**GDH/6PGL endoplasmic bifunctional protein (H6PD), Homo sapiens [O95479] (entries 1 to 253 of 760)**

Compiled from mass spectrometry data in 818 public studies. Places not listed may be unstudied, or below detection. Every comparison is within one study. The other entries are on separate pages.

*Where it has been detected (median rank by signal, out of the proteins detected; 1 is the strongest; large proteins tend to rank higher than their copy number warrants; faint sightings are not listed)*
* liver spheroids | rank 270 of 3700 (2 studies, 260 to 280)
* choroid plexus organoids | rank 380 of 6300 (1 study)
* hepatocytes | rank 320 of 3500 (7 studies, 120 to 840)
* myospheres | rank 260 of 2500 (1 study)
* pericytes | rank 450 of 6500 (1 study)
* mature monocyte-derived dendritic cells (Homo sapiens with human herpesvirus 2) | rank 350 of 3800 (1 study)
* mature monocyte-derived dendritic cells | rank 380 of 3800 (1 study)
* synovial fibroblasts | rank 550 of 6000 (1 study)
* primary hepatocytes | rank 500 of 4900 (3 studies, 380 to 760)
* liver | rank 490 of 4700 (21 studies, middle half 390 to 690)
* synovial membrane | rank 620 of 7000 (1 study)
* pericytes (Homo sapiens with Human immunodeficiency virus 1 with Severe acute respiratory syndrome coronavirus 2) | rank 610 of 6500 (1 study)
* pericytes (Homo sapiens with Severe acute respiratory syndrome coronavirus 2) | rank 620 of 6500 (1 study)
* fibroblasts (Homo sapiens with Human betaherpesvirus 5) | rank 640 of 6900 (1 study)
* adipocytes | rank 470 of 3700 (2 studies, 320 to 620)
* hepatocyte spheroids | rank 440 of 3200 (3 studies, 370 to 850)
* monocyte-derived mature dendritic cells (Homo sapiens with Human alphaherpesvirus 2) | rank 490 of 3900 (1 study)
* monocyte-derived mature dendritic cells | rank 520 of 3900 (1 study)
* mature monocyte-derived dendritic cells (Homo sapiens with human herpesvirus 1) | rank 520 of 3800 (1 study)
* valve interstitial cells | rank 780 of 7600 (1 study)
* midbrain organoids | rank 740 of 6300 (1 study)
* monocyte-derived mature dendritic cells (Homo sapiens with Human alphaherpesvirus 1) | rank 590 of 3900 (1 study)
* low-density neutrophils | rank 540 of 3200 (1 study)
* ML-2 cells | rank 720 of 5800 (1 study)
* bone marrow mesenchymal stem cells | rank 710 of 5500 (2 studies, 640 to 780)
* skin tumor | rank 780 of 6500 (1 study)
* 3D bone model | rank 570 of 3300 (1 study)
* iris | rank 530 of 2800 (1 study)
* temporal artery | rank 660 of 4200 (1 study)
* dermis | rank 510 of 2500 (2 studies, 280 to 740)
* Huh7 cells (Homo sapiens with MERS coronavirus) | rank 850 of 6900 (1 study)
* vertebra bone marrow | rank 790 of 5400 (1 study)
* ovary | rank 650 of 3600 (2 studies, 510 to 790)
* liver microtissues | rank 390 of 1300 (1 study)
* adipose tissue mast cells | rank 600 of 3000 (1 study)
* iPSC-derived retinal pigment epithelium | rank 960 of 7600 (1 study)
* pelvis bone marrow | rank 820 of 5500 (1 study)
* skin mast cells | rank 600 of 2900 (1 study)
* nasal mucosa | rank 720 of 4000 (1 study)
* placenta barrier model | rank 960 of 7000 (1 study)
* microglia | rank 980 of 7200 (1 study)
* blood neutrophils | rank 720 of 3800 (9 studies, middle half 630 to 800)
* hepatic stellate cells | rank 940 of 6400 (1 study)
* pleura | rank 880 of 5500 (1 study)
* cholangiocytes | rank 1000 of 7500 (1 study)
* lentoid bodies | rank 1200 of 8700 (1 study)
* carotid artery | rank 590 of 2200 (1 study)
* osteoblasts | rank 1100 of 7100 (1 study)
* internal thoracic artery endothelial cells | rank 700 of 3000 (1 study)
* liver sinusoidal endothelial cells | rank 1100 of 6800 (1 study)
* pelvis | rank 950 of 5400 (1 study)
* Capan-2 cells | rank 920 of 4900 (1 study)
* cancer-associated fibroblasts | rank 1100 of 6700 (2 studies, 970 to 1200)
* blood plasma | rank 390 of 840 (5 studies, 200 to 550)
* skull bone marrow | rank 890 of 4300 (1 study)
* HFF cells infected with parasites (Toxoplasma gondii with Homo sapiens) | rank 860 of 4000 (1 study)
* A-498 cells | rank 1200 of 7400 (1 study)
* retinal pigment epithelium | rank 1200 of 7100 (1 study)
* Tig120 fibroblasts | rank 810 of 3500 (1 study)
* mesenchymal stem cells | rank 1100 of 6300 (3 studies, 930 to 1700)
* HBLAK cells | rank 680 of 2400 (1 study)
* skull | rank 910 of 4200 (2 studies, 820 to 990)
* ARPE-19 cells | rank 1300 of 8300 (1 study)
* vertebra | rank 1100 of 5700 (1 study)
* occipital artery | rank 960 of 4200 (1 study)
* sputum | rank 760 of 2600 (1 study)
* stem cell-derived cardiomyocyte aggregates | rank 950 of 4000 (1 study)
* cultured adipocytes | rank 1200 of 6000 (1 study)
* astrocytes | rank 1200 of 5600 (1 study)
* nucleus pulposus | rank 450 of 830 (1 study)
* articular chondrocytes | rank 1300 of 7200 (1 study)
* pancreatic tumor | rank 1100 of 5100 (4 studies, 1000 to 1700)
* breast tumor | rank 1100 of 4600 (5 studies, 760 to 3100)
* QH cells | rank 960 of 3500 (1 study)
* skeletal muscle myotubes | rank 960 of 3400 (2 studies, 490 to 1400)
* HFFF2 cells | rank 1300 of 6700 (1 study)
* bile duct | rank 1100 of 4600 (1 study)
* fibroblasts (Homo sapiens with Murine respirovirus) | rank 1400 of 7300 (1 study)
* hepatocyte-like cells | rank 960 of 3300 (1 study)
* adrenal gland | rank 1300 of 6300 (3 studies, 1300 to 1600)
* endometrium | rank 1100 of 4000 (1 study)
* H4 cells | rank 1200 of 5100 (1 study)
* iPSC-derived microglia | rank 1400 of 6500 (3 studies, 1300 to 1900)
* fibroblasts | rank 1400 of 6800 (5 studies, 740 to 2300)
* astrocytes (Homo sapiens with Severe acute respiratory syndrome coronavirus 2) | rank 1300 of 5600 (1 study)
* UPMM3 cells | rank 980 of 3200 (1 study)
* bone marrow mesenchymal stromal cells | rank 1200 of 4800 (2 studies)
* neutrophils | rank 960 of 3100 (4 studies, 740 to 1500)
* testis | rank 1100 of 3900 (2 studies, 480 to 1700)
* astrocytes (Homo sapiens with Human immunodeficiency virus 1 with Severe acute respiratory syndrome coronavirus 2) | rank 1300 of 5600 (1 study)
* heart | rank 1200 of 4200 (3 studies, 630 to 2400)
* lung adenocarcinoma cells | rank 1500 of 7100 (2 studies, 1000 to 2000)
* lung microvascular endothelial cells | rank 1200 of 4600 (1 study)
* mitral valve | rank 990 of 3000 (1 study)
* cartilage chondrocytes | rank 1000 of 3100 (1 study)
* AML blasts | rank 1400 of 5800 (2 studies, 1000 to 1700)
* HepaRG cells | rank 860 of 2200 (3 studies, 630 to 970)
* subcutaneous adipose tissue | rank 1000 of 3100 (4 studies, 780 to 1300)
* iPSC-derived cardioids | rank 1300 of 4600 (1 study)
* blood outgrowth endothelial cells | rank 1700 of 8300 (1 study)
* monocyte-derived macrophages | rank 1200 of 4300 (9 studies, middle half 970 to 1700)
* ovarian carcinoma | rank 1200 of 4400 (1 study)
* D283 Med cells | rank 1800 of 9600 (1 study)
* fibroblastic foci | rank 840 of 2000 (2 studies, 800 to 880)
* craniopharyngioma | rank 1100 of 3600 (1 study)
* iPSC-derived endothelial cells | rank 1500 of 6700 (1 study)
* macrophages | rank 1100 of 3600 (2 studies, 840 to 1400)
* tumor-associated macrophages | rank 1300 of 4700 (2 studies, 800 to 1800)
* endometrial stromal cells | rank 680 of 1300 (1 study)
* skin | rank 1100 of 3400 (9 studies, middle half 510 to 1500)
* pancreatic tumor epithelium | rank 1100 of 3200 (1 study)
* muscle-tendon tissue | rank 1100 of 3000 (1 study)
* Huh7 cells (Homo sapiens with SARS coronavirus) | rank 1600 of 6500 (1 study)
* endothelial cells | rank 1300 of 4300 (1 study)
* kidney tubular epithelial cells | rank 1900 of 9200 (1 study)
* umbilical vein endothelial cells | rank 1500 of 5900 (3 studies, 1000 to 3500)
* liver metastasis | rank 1600 of 7000 (1 study)
* metastatic pancreatic ductal adenocarcinoma tumor | rank 1600 of 7000 (1 study)
* HFF-1 cells (Homo sapiens with Human betaherpesvirus 5) | rank 1400 of 5100 (1 study)
* LM2 cells | rank 1700 of 7400 (1 study)
* ovarian tumor | rank 1700 of 7300 (3 studies, 1300 to 1800)
* dermal interstitial fluid | rank 590 of 900 (1 study)
* BT-549 cells | rank 1500 of 5900 (4 studies, 1300 to 2200)
* intestine | rank 1000 of 2600 (1 study)
* ABC-1 cells | rank 1200 of 3300 (1 study)
* stratum corneum | rank 1200 of 3500 (1 study)
* kidney endothelial cells | rank 1900 of 8500 (1 study)
* heart left ventricle | rank 1700 of 6800 (2 studies, 1500 to 1800)
* THP-1 macrophages (Homo sapiens with Vaccinia virus) | rank 1700 of 7200 (1 study)
* decidua | rank 890 of 1900 (1 study)
* skin fibroblasts | rank 1300 of 4300 (8 studies, middle half 1200 to 2000)
* prostate tumor orthograft (Homo sapiens with Mus musculus) | rank 1100 of 2700 (1 study)
* UPMM2 cells | rank 1100 of 3000 (1 study)
* peripheral blood AML blasts | rank 1500 of 5500 (1 study)
* skeletal muscle fibers | rank 1000 of 2300 (6 studies, 560 to 1700)
* thyroid gland | rank 1300 of 4100 (2 studies, 960 to 1700)
* tear fluid | rank 1200 of 3000 (5 studies, 450 to 2000)
* visceral adipose tissue | rank 1000 of 2300 (3 studies, 560 to 1000)
* KYSE-270 cells | rank 1900 of 8300 (1 study)
* NCI-H929 cells | rank 1900 of 8500 (1 study)
* lung endothelial cells | rank 2000 of 8500 (1 study)
* placenta | rank 1100 of 2500 (1 study)
* cervical squamous cell carcinoma cells | rank 1700 of 6300 (1 study)
* aortic valve | rank 1300 of 3800 (1 study)
* skin-derived mast cells | rank 1400 of 4100 (1 study)
* cardiac endothelial cells | rank 2000 of 8400 (1 study)
* C3A cells | rank 1300 of 3400 (1 study)
* tumor | rank 1700 of 6200 (1 study)
* brown adipocytes | rank 1200 of 3100 (1 study)
* trigeminal ganglion | rank 1100 of 2300 (1 study)
* DKFZ-BT66 cells | rank 1700 of 5700 (1 study)
* B cells | rank 1500 of 4900 (2 studies, 1300 to 1800)
* induced hepatocytes | rank 1700 of 5900 (1 study)
* iPSC-derived astrocytes | rank 1800 of 6800 (4 studies, 520 to 2800)
* HFFF-TERT fibroblasts (Homo sapiens with Human betaherpesvirus 5) | rank 1900 of 7000 (2 studies, 1800 to 1900)
* iPSC-derived neuronal cells | rank 2000 of 7600 (1 study)
* thyroid | rank 980 of 1900 (1 study)
* U-87 MG cells | rank 1900 of 7400 (3 studies, 1200 to 2700)
* cortical organoids | rank 1600 of 4800 (3 studies, 1500 to 2600)
* brain microvascular endothelial cells | rank 1600 of 4900 (5 studies, 1400 to 2700)
* DKFZ-BT40 cells | rank 1700 of 5600 (1 study)
* kidney tubulointerstitium | rank 1900 of 6800 (1 study)
* mature scar | rank 860 of 1400 (1 study)
* mesangial cells | rank 1900 of 6800 (1 study)
* SGBS preadipocytes | rank 1200 of 2600 (1 study)
* pancreatic cancer cells | rank 1800 of 6300 (3 studies, 930 to 2600)
* head and neck squamous cell carcinoma tumor | rank 2200 of 9200 (1 study)
* iPSC-derived macrophages | rank 1600 of 4500 (4 studies, 540 to 2300)
* patient-derived tumoroids | rank 1900 of 6600 (1 study)
* pancreatic duct-like organoids | rank 1700 of 5200 (2 studies, 1600 to 1800)
* HSMM-C3 cells | rank 1500 of 4100 (1 study)
* meninges | rank 1300 of 3100 (1 study)
* iPSC-derived podocytes | rank 1400 of 3400 (1 study)
* breast | rank 1800 of 5900 (3 studies, 1000 to 1800)
* lung tumor | rank 1600 of 4700 (5 studies, 870 to 3000)
* intestinal organoid monolayers (Homo sapiens with microbial community) | rank 1900 of 6300 (1 study)
* brain endothelial cells | rank 2200 of 8500 (1 study)
* gingival fibroblasts (Homo sapiens with Human alphaherpesvirus 1) | rank 1700 of 5200 (1 study)
* peripheral blood leukocytes | rank 1500 of 4100 (1 study)
* BJ-5ta cells | rank 1900 of 6400 (1 study)
* bronchoalveolar lavage fluid | rank 1600 of 4600 (1 study)
* amnion | rank 1100 of 2100 (1 study)
* skeletal muscle | rank 1300 of 3100 (8 studies, middle half 1100 to 1400)
* BT-474 cells | rank 1900 of 6100 (3 studies, 1500 to 4400)
* lung | rank 1500 of 4000 (8 studies, middle half 1500 to 1800)
* THP-1 macrophages | rank 1700 of 4900 (7 studies, 1000 to 2200)
* thoracic aorta | rank 2000 of 6800 (1 study)
* peripheral blood leukemia cells | rank 1900 of 5600 (3 studies, 1500 to 2000)
* pancreatic stroma | rank 1100 of 2000 (1 study)
* liver endothelial cells | rank 2300 of 8400 (1 study)
* endothelial colony forming cells | rank 2300 of 8300 (1 study)
* foreskin fibroblasts | rank 1400 of 3000 (3 studies, 1000 to 1400)
* aortic endothelial cells | rank 2000 of 6100 (2 studies, 1800 to 2100)
* AML cells | rank 1900 of 5800 (4 studies, 1600 to 2200)
* dental pulp stem cells | rank 1700 of 4400 (1 study)
* HepAD38 cells | rank 1700 of 4400 (1 study)
* myotubes | rank 1500 of 3700 (2 studies, 1400 to 1600)
* Burkitt lymphoma tumor | rank 1800 of 4900 (1 study)
* Ewing sarcoma cells | rank 2200 of 7300 (1 study)
* peripheral blood mononuclear cells | rank 2000 of 6100 (4 studies, 1300 to 3400)
* urothelial tumor cells | rank 1500 of 3700 (1 study)
* diffuse intrinsic pontine glioma cells | rank 1500 of 3300 (1 study)
* monocytes | rank 1400 of 2800 (1 study)
* left atrium | rank 1800 of 5300 (1 study)
* olfactory neuroepithelial cells | rank 1400 of 2900 (1 study)
* pancreatic tumor stroma | rank 1100 of 1900 (1 study)
* Hep3B2.1-7 cells | rank 2100 of 6600 (1 study)
* honeycomb cyst airway | rank 1500 of 3500 (1 study)
* right atrial appendage | rank 1600 of 3900 (1 study)
* metastatic tumor | rank 1200 of 2100 (1 study)
* BxPC-3 cells | rank 1500 of 3400 (2 studies)
* granulosa cells | rank 1600 of 4000 (4 studies, 1200 to 1800)
* WI-38 cells | rank 1300 of 2500 (1 study)
* esophagus | rank 2000 of 5800 (3 studies, 1400 to 3200)
* Hs 578T cells | rank 1900 of 5600 (2 studies, 1400 to 2500)
* olfactory mucosa | rank 1500 of 3300 (1 study)
* colorectal cancer organoids | rank 2100 of 6200 (3 studies, 1800 to 2300)
* hepatic progenitor cells | rank 1500 of 3400 (1 study)
* LS1034 cells | rank 2300 of 7900 (1 study)
* monocyte-derived dendritic cells | rank 1200 of 2100 (1 study)
* HFFF-TERT fibroblasts | rank 2200 of 6900 (2 studies, 1500 to 2900)
* SW620 cells | rank 2200 of 6800 (3 studies, 2000 to 3200)
* urothelial tumoroids | rank 1600 of 3800 (1 study)
* gastric cancer cell lines | rank 2300 of 7500 (1 study)
* iPSC-derived neural cells | rank 2400 of 8300 (1 study)
* surgical drain fluid | rank 1100 of 1700 (1 study)
* jejunal enteroids | rank 2200 of 6700 (1 study)
* cytotrophoblast progenitor cells | rank 1400 of 2900 (1 study)
* dermal fibroblasts | rank 2000 of 5700 (9 studies, middle half 1400 to 2300)
* differentiated neurons | rank 1500 of 3200 (1 study)
* SaOS-2 cells | rank 2000 of 5400 (2 studies, 1900 to 2100)
* coronary artery smooth muscle cells | rank 1600 of 3600 (2 studies, 1300 to 2000)
* RPTEC/TERT1 cells | rank 1700 of 4000 (1 study)
* exocrine pancreas parenchyma | rank 1400 of 2500 (1 study)
* MRC-5 cells | rank 2100 of 5900 (1 study)
* monocytes (Homo sapiens with Zika virus) | rank 1500 of 2800 (1 study)
* prostate cancer organoids | rank 2300 of 7100 (1 study)
* BT40 cells | rank 1900 of 4600 (1 study)
* jejunal mucosa | rank 2200 of 6400 (1 study)
* colon mucosa | rank 1800 of 4200 (3 studies, 1800 to 1900)
* meningioma | rank 1300 of 2100 (1 study)
* melanoma | rank 2400 of 7300 (3 studies, 1800 to 4300)
* SNU-423 cells | rank 2300 of 6600 (1 study)
* THP-1 cells | rank 2100 of 5400 (12 studies, middle half 1300 to 2400)
* pheochromocytoma cells | rank 1700 of 3600 (1 study)
* OPM-2 cells | rank 2600 of 8100 (1 study)
* HFFF-TERT fibroblasts (Homo sapiens with Vaccinia virus) | rank 2400 of 6900 (2 studies, 1500 to 3300)
* trophectoderm stem cells | rank 1600 of 3000 (1 study)
* pancreatic neuroendocrine neoplasm | rank 2400 of 7000 (1 study)
* differentiated neural progenitor cells | rank 2200 of 5900 (1 study)
* exocrine pancreas | rank 2300 of 6700 (1 study)
* pancreas | rank 2300 of 6200 (3 studies, 1200 to 2600)
* iPSC-derived midbrain progenitor cells | rank 2300 of 6700 (1 study)